At5g02240 (Uncharacterized protein At5g02240), Arabidopsis thaliana

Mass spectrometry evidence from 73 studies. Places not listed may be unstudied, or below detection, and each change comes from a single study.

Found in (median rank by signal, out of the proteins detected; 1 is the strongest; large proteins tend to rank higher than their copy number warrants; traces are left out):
• dry seed | rank 160 of 2800 (1 study)
• seed | rank 190 of 1400 (3 studies, 94 to 250)
• leaf epidermis | rank 360 of 3700 (1 study)
• seedling | rank 380 of 3800 (19 studies, middle half 270 to 460)
• seedling (Arabidopsis thaliana with Actinacidiphila cocklensis) | rank 320 of 2400 (1 study)
• leaf | rank 320 of 2100 (17 studies, middle half 270 to 440)
• embryo | rank 310 of 1900 (1 study)
• leaf epidermis (Arabidopsis thaliana with Fusarium graminearum) | rank 430 of 3600 (1 study)
• shoot | rank 460 of 4100 (6 studies, 250 to 910)
• seedling (Arabidopsis thaliana with Actinacidiphila bryophytorum) | rank 370 of 2400 (1 study)
• whole plant | rank 520 of 4600 (5 studies, 220 to 890)
• rosette | rank 510 of 3100 (4 studies, 410 to 710)
• cell suspension culture | rank 750 of 4800 (1 study)
• root | rank 2000 of 5700 (6 studies, 1600 to 2800)
• cultured cells | rank 1900 of 3500 (3 studies, 910 to 2600)
• mature pollen | rank 2300 of 3700 (1 study)

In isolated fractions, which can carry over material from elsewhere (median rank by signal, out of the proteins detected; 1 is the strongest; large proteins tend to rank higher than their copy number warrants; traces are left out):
• leaf apoplast, apoplastic fluid (Arabidopsis thaliana with Albugo laibachii) | rank 110 of 2000 (1 study)
• hypocotyl, cytosol | rank 150 of 2900 (1 study)
• leaf apoplast, apoplastic fluid (Arabidopsis thaliana with Albugo candida) | rank 160 of 2000 (1 study)
• leaf apoplast, apoplastic fluid | rank 140 of 1400 (2 studies)
• seed, monosomes | rank 330 of 6300 (1 study)
• cotyledon, soluble fraction | rank 190 of 1800 (1 study)
• leaf, apoplastic fluid | rank 190 of 1300 (1 study)
• germinating seed, heat-stable proteome | rank 120 of 490 (1 study)
• seedling, heat-stable proteome | rank 150 of 650 (1 study)
• seed, polysomes | rank 550 of 5300 (1 study)
• leaf, membranes | rank 400 of 2600 (1 study)
• cell suspension culture, soluble fraction | rank 880 of 6000 (1 study)

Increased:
• 72 h vs 48 h after imbibition [seeds of Arabidopsis thaliana Col-0]: 2.4× (n=3)
• Cvi-0 vs Col-0, imbibed seeds, monosomal fraction [seeds of Arabidopsis thaliana accession Cvi-0 vs seeds of Arabidopsis thaliana accession Col-0]: 2.5× (n=3)
• light-grown vs dark-grown [Arabidopsis thaliana cell suspension cultures]: 2.3× (n=4)

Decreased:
• iron deficiency vs control [rosette leaves of hydroponically grown Arabidopsis thaliana Col-0 plants]: 1.5× (n=4)
• imbibed (48 h) vs freshly harvested seeds, polysomal fraction [seeds of Arabidopsis thaliana accession Col-0]: 3.2× (n=3)

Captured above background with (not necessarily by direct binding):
• SPL-GFP anti-GFP pull-down vs input [anti-GFP pull-downs from nuclear extracts of induced inflorescences of Arabidopsis thaliana pSPL:SPL-GFP pAP1:AP1-GR ap1 cal plants at 9 days after induction vs nuclear extracts of induced inflorescences of Arabidopsis thaliana pSPL:SPL-GFP pAP1:AP1-GR ap1 cal plants at 9 days after induction]: 17× (n=4)
• K48-linked tetraubiquitin pull-down vs monoubiquitin [pull-downs from leaves of four-week-old Arabidopsis thaliana plants 24 h after spraying with 0.5 mM salicylic acid]: quantified only in K48 chains (n=3)
• BIN2-YFP-TurboID vs YFP-YFP-TurboID proximity labeling [transgenic Arabidopsis thaliana seedlings expressing TurboID fusions, grown 16 days on 14N or 15N medium]: 3.1× (n=2)